## Cell division ATP-binding protein FtsE (ftsE), Streptococcus pneumoniae [A0A0H2ZM82]

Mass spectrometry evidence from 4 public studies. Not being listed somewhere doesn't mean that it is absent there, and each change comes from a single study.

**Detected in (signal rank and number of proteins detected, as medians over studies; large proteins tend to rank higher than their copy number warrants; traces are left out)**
- cultured cells | rank 350 of 1200 (2 studies, 270 to 430)

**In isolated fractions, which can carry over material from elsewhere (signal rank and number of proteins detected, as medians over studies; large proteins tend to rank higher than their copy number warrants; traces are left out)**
- cultured cells, extracellular vesicles | rank 150 of 660 (1 study)

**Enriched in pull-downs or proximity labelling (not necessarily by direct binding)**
- GpsB-FLAG pull-down vs untagged wild-type mock pull-down, in anti-FLAG pull-downs from formaldehyde-crosslinked Streptococcus pneumoniae D39 cells grown in BHI medium: 3.5× (n=3)